Title: Arabidopsis thaliana MES2, Methylesterase 2

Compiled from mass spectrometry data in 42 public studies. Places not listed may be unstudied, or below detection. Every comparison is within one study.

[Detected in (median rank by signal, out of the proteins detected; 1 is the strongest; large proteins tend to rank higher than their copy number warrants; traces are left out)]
rosette | #810 of 3800 (3 studies, 680 to 990)
leaf epidermis | #840 of 3700 (1 study)
leaf epidermis (Arabidopsis thaliana with Fusarium graminearum) | #970 of 3600 (1 study)
shoot | #1000 of 4100 (6 studies, 320 to 1600)
seedling | #1100 of 4500 (14 studies, middle half 1000 to 1600)
leaf | #910 of 2600 (13 studies, middle half 820 to 930)
whole plant | #1300 of 4500 (4 studies, 940 to 1400)
seedling (Arabidopsis thaliana with Actinacidiphila cocklensis) | #1200 of 2400 (1 study)
seedling (Arabidopsis thaliana with Actinacidiphila bryophytorum) | #1300 of 2400 (1 study)
root | #2100 of 5700 (4 studies, 1500 to 2500)

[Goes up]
24 h white light vs 0 h (etiolated) [whole seedlings of Arabidopsis thaliana Col-0 grown 3 days in the dark]: 2.5-fold (n=3)
48 h white light vs 0 h (etiolated) [whole seedlings of Arabidopsis thaliana Col-0 grown 3 days in the dark]: 4.5-fold (n=3)
72 h white light vs 0 h (etiolated) [whole seedlings of Arabidopsis thaliana Col-0 grown 3 days in the dark]: 6.8-fold (n=3)
96 h white light vs 0 h (etiolated) [whole seedlings of Arabidopsis thaliana Col-0 grown 3 days in the dark]: 6.5-fold (n=3)
heterozygous uS10c deletion vs wild type [3-day-old Arabidopsis thaliana seedlings]: 3-fold (n=3)
carbon starvation vs control with carbon, in atg5 knockout [Arabidopsis thaliana plants]: 1.8-fold (n=4)
carbon starvation vs control with carbon, in atg7 knockout [Arabidopsis thaliana plants]: 1.5-fold (n=4)
carbon starvation vs control with carbon, in atg8 nine-gene mutant [Arabidopsis thaliana plants]: 1.7-fold (n=4)

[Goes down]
phosphate vs phosphate-starved [Arabidopsis thaliana suspension cell cultures]: 1.9-fold (n=4)
150 mM NaCl for 2 days vs untreated, in Col-0 [seedlings of Arabidopsis thaliana Col-0]: 1.6-fold (n=3)
var1-1 mutant vs wild type, under cold stress at 12 °C [whole Arabidopsis thaliana plants]: 2.3-fold (n=3)